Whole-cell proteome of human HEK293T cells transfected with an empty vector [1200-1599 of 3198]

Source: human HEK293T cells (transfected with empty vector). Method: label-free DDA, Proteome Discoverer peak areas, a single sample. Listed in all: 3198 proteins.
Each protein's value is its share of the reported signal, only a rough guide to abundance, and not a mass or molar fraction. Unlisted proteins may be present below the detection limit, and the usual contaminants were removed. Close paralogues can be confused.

| gene | amount (ppm) |
| --- | --- |
| CHERP | 74 |
| LSM7 | 74 |
| AP1G1 | 74 |
| SBDS | 74 |
| DKC1 | 74 |
| DLAT | 74 |
| PITRM1 | 74 |
| BZW1 | 74 |
| PPP1R7 | 74 |
| NCAPH | 73 |
| CWC27 | 73 |
| PFKL | 73 |
| CNDP2 | 73 |
| SUPT6H | 73 |
| UBE2O | 73 |
| NHP2 | 73 |
| SEPHS1 | 73 |
| EHD1 | 72 |
| ZC3H15 | 72 |
| GPS1 | 72 |
| AK4 | 72 |
| NENF | 72 |
| PFKP | 72 |
| KIF5C | 72 |
| NDUFA8 | 72 |
| PDE12 | 72 |
| VRK1 | 72 |
| ITPR3 | 72 |
| BCAS2 | 72 |
| DHX30 | 71 |
| COTL1 | 71 |
| TMED4 | 71 |
| PQBP1 | 70 |
| SAMHD1 | 70 |
| ERO1A | 70 |
| PDCD10 | 70 |
| ME2 | 70 |
| PDCD2L | 70 |
| DNM2 | 70 |
| SRP68 | 70 |
| KTN1 | 70 |
| MAP2K1 | 70 |
| CYB5A | 70 |
| RRBP1 | 70 |
| ABCD3 | 70 |
| NUBP2 | 70 |
| NDUFAF2 | 70 |
| CCDC86 | 69 |
| PPP2CB | 69 |
| PPP1CC | 69 |
| DYNC1LI1 | 69 |
| GTPBP1 | 69 |
| MRPS18B | 69 |
| CORO1B | 69 |
| ATP1B3 | 68 |
| BCCIP | 68 |
| ADISSP | 68 |
| IFT27 | 68 |
| BAG6 | 68 |
| PRPF6 | 68 |
| RPE | 68 |
| DNM3 | 68 |
| DDX50 | 68 |
| CYB5B | 68 |
| ARCN1 | 68 |
| PLRG1 | 67 |
| GCLM | 67 |
| POLE3 | 67 |
| HEXB | 67 |
| AMOTL1 | 67 |
| GLRX5 | 67 |
| DNAJA2 | 67 |
| PTPA | 67 |
| NDRG1 | 67 |
| LRRC47 | 67 |
| MIX23 | 67 |
| CENPV | 66 |
| CPNE1 | 66 |
| ARL3 | 66 |
| SLC25A24 | 66 |
| NCAPD2 | 66 |
| PGM3 | 66 |
| EMD | 66 |
| RANBP2 | 66 |
| PSME2 | 65 |
| AP1B1 | 65 |
| TUBG1 | 65 |
| LYPLA1 | 65 |
| SUCLA2 | 65 |
| PRPF3 | 65 |
| IDH3G | 65 |
| SNX6 | 65 |
| CTNND1 | 65 |
| CDK5 | 65 |
| G6PD | 65 |
| COX7A2 | 65 |
| ZC3HAV1 | 65 |
| FTSJ3 | 65 |
| SEC31A | 65 |
| MT-CO2 | 65 |
| MPHOSPH10 | 65 |
| PUM1 | 65 |
| NAA50 | 64 |
| AP3B1 | 64 |
| EFHD2 | 64 |
| PSMD6 | 64 |
| UFC1 | 64 |
| EIF3K | 64 |
| SNRPB2 | 64 |
| MKRN2 | 64 |
| DNPH1 | 63 |
| AP2B1 | 63 |
| PRMT1 | 63 |
| ELAC2 | 63 |
| NDUFAF3 | 63 |
| SLC25A13 | 63 |
| PITPNA | 63 |
| LSM6 | 63 |
| UBA3 | 63 |
| ECH1 | 63 |
| AARS2 | 63 |
| CHMP4A | 63 |
| PRPF4 | 63 |
| NAXE | 63 |
| POLDIP3 | 62 |
| CSTF2 | 62 |
| CSTF2T | 62 |
| CCDC47 | 62 |
| RRP1B | 62 |
| PMPCA | 62 |
| MRPL10 | 62 |
| CPOX | 62 |
| PEX19 | 62 |
| TOR1AIP1 | 62 |
| NDUFA4 | 62 |
| CAPN2 | 62 |
| NDUFV2 | 62 |
| CARHSP1 | 62 |
| TSNAX | 61 |
| SON | 61 |
| PDHA2 | 61 |
| ATP6V1G1 | 61 |
| MTCH2 | 61 |
| FKBP8 | 61 |
| ZNF638 | 61 |
| MYG1 | 61 |
| RPRD1A | 61 |
| MRPS22 | 61 |
| PPIL3 | 61 |
| NDUFB6 | 60 |
| CPSF7 | 60 |
| QDPR | 60 |
| CAMK2D | 60 |
| BAX | 60 |
| PYGB | 60 |
| HARS2 | 60 |
| EIF2S2 | 59 |
| SMS | 59 |
| CCAR1 | 59 |
| KIFBP | 59 |
| MRPL1 | 59 |
| SRP54 | 59 |
| MARCKS | 59 |
| YTHDC2 | 59 |
| GRB2 | 59 |
| NNT | 59 |
| TSN | 59 |
| GATAD2B | 59 |
| SNRNP40 | 59 |
| CDK13 | 58 |
| SCARB2 | 58 |
| CUL2 | 58 |
| TWF2 | 58 |
| EXOSC3 | 58 |
| CDK6 | 58 |
| SORD | 58 |
| MRPS21 | 58 |
| YLPM1 | 58 |
| SEC23B | 57 |
| CUL4B | 57 |
| AP3M1 | 57 |
| GON7 | 57 |
| ZNRD2 | 57 |
| TACO1 | 57 |
| GTPBP4 | 57 |
| EMC2 | 57 |
| LIN7C | 57 |
| METAP2 | 57 |
| PGP | 57 |
| CDK4 | 57 |
| ZPR1 | 57 |
| GMPPB | 57 |
| UQCRH | 56 |
| NDUFB1 | 56 |
| BLVRA | 56 |
| UNC45A | 56 |
| HMBS | 56 |
| SLTM | 56 |
| TBCE | 56 |
| BLMH | 56 |
| PAK1 | 56 |
| DYNLT1 | 56 |
| CPSF3 | 56 |
| TLE3 | 56 |
| NUP214 | 56 |
| MTHFD1L | 56 |
| RRP15 | 56 |
| GSTM2 | 56 |
| PSMD8 | 56 |
| PPP1R8 | 56 |
| GLA | 55 |
| GPX4 | 55 |
| PSMF1 | 55 |
| SRPK1 | 55 |
| PES1 | 55 |
| EXOSC8 | 55 |
| POP1 | 55 |
| IMPA1 | 55 |
| NUFIP2 | 55 |
| UGP2 | 55 |
| GYG1 | 55 |
| PSPH | 55 |
| UGGT1 | 55 |
| AKAP12 | 55 |
| NOC3L | 55 |
| CAPNS1 | 55 |
| PTRH2 | 55 |
| NHERF1 | 54 |
| CARS1 | 54 |
| TP53RK | 54 |
| CNN2 | 54 |
| SRPRA | 54 |
| GNB2 | 54 |
| NIF3L1 | 54 |
| DIAPH1 | 54 |
| BAZ1B | 54 |
| MDC1 | 54 |
| LSM1 | 54 |
| BAZ1A | 54 |
| SQSTM1 | 54 |
| MTX1 | 54 |
| VARS1 | 54 |
| IDH3B | 54 |
| ATAD1 | 53 |
| WBP11 | 53 |
| DNM1L | 53 |
| UROD | 53 |
| SEH1L | 53 |
| ENSG00000230626 | 53 |
| GIGYF2 | 53 |
| AP2A1 | 53 |
| MTA1 | 53 |
| CTNNA1 | 53 |
| MRPS9 | 53 |
| TECR | 53 |
| SEC13 | 53 |
| PRKAR2B | 53 |
| ANXA1 | 53 |
| NDUFB9 | 53 |
| PKN2 | 53 |
| CLINT1 | 53 |
| ASS1 | 53 |
| DPYSL5 | 53 |
| MRFAP1 | 52 |
| NUDCD2 | 52 |
| AFG2A | 52 |
| CIAO2B | 52 |
| UBL4A | 52 |
| GEMIN2 | 52 |
| TST | 52 |
| MRE11 | 52 |
| BACC1 | 52 |
| UTP4 | 52 |
| NDUFS8 | 52 |
| CDK12 | 52 |
| GNAI3 | 51 |
| CAT | 51 |
| CISD1 | 51 |
| STK26 | 51 |
| NDUFS7 | 51 |
| DNAJB4 | 51 |
| DNMT1 | 51 |
| NELFE | 51 |
| MESD | 51 |
| KYAT3 | 51 |
| MARCKSL1 | 51 |
| COPB2 | 51 |
| EMG1 | 51 |
| ILKAP | 51 |
| TMOD3 | 50 |
| ARL1 | 50 |
| DSG2 | 50 |
| AP1M1 | 50 |
| WDR77 | 50 |
| ALDH2 | 50 |
| CLTB | 50 |
| CFAP298 | 50 |
| ACBD3 | 50 |
| ANKFY1 | 50 |
| ERLIN1 | 50 |
| TMEM263 | 50 |
| LYRM7 | 50 |
| AKAP8L | 50 |
| CKS1B | 50 |
| OGDH | 50 |
| MKI67 | 50 |
| RNF2 | 50 |
| MRPL50 | 49 |
| JUN | 49 |
| GATAD2A | 49 |
| TERF2IP | 49 |
| NKAP | 49 |
| XPO5 | 49 |
| SCRIB | 49 |
| ABHD14B | 49 |
| SRP19 | 49 |
| FTL | 49 |
| OSGEP | 49 |
| DR1 | 49 |
| CKAP5 | 49 |
| NUP98 | 49 |
| KLC1 | 48 |
| CELF2 | 48 |
| SNX9 | 48 |
| CLPB | 48 |
| STAM | 48 |
| CDC73 | 48 |
| PTRHD1 | 48 |
| TES | 48 |
| UBE2I | 48 |
| LRPAP1 | 48 |
| TIMM50 | 48 |
| NCLN | 48 |
| FUNDC2 | 48 |
| THOP1 | 48 |
| HGH1 | 48 |
| CDK9 | 48 |
| NIFK | 48 |
| NUP210 | 48 |
| ALDH7A1 | 48 |
| PRKAR1A | 48 |
| APEH | 48 |
| PPT1 | 47 |
| COMT | 47 |
| HAX1 | 47 |
| NDUFV1 | 47 |
| PFDN1 | 47 |
| REEP5 | 47 |
| CWC15 | 47 |
| PLPBP | 47 |
| DCUN1D1 | 47 |
| MRPS31 | 47 |
| SDF2L1 | 47 |
| AFG3L2 | 47 |
| ANXA11 | 47 |
| PAM16 | 47 |
| ADD1 | 47 |
| NOMO1 | 47 |
| SLC25A1 | 47 |
| UBA5 | 47 |
| ZC3H14 | 47 |
| EXOSC5 | 47 |
| TRMT1 | 47 |
| UGDH | 47 |
| BRD4 | 47 |
| MORF4L2 | 46 |
| MRPL4 | 46 |
| SH3BGRL | 46 |
| CIAPIN1 | 46 |
| GPHN | 46 |
| VAMP3 | 46 |
| NPM3 | 46 |
| VPS29 | 46 |
| SDCBP | 46 |
| POLR2B | 46 |
| TPP1 | 46 |
| TPD52 | 46 |
| COLGALT1 | 46 |
| UPF3B | 46 |
| NKRF | 46 |
| HEBP2 | 46 |
| NDUFAB1 | 46 |
| GNAI1 | 46 |
| GNAI2 | 46 |
| ECPAS | 46 |
| PIH1D1 | 46 |
| ZC3H18 | 45 |
| RAD50 | 45 |
| NIT2 | 45 |
| MRPL3 | 45 |
| RRP9 | 45 |
| NAF1 | 45 |
| KRI1 | 45 |
| PSMG3 | 45 |
| PNPT1 | 45 |
| DPYSL3 | 45 |
| RAD21 | 45 |
| DIABLO | 45 |
| SPAG9 | 45 |
| RBM17 | 45 |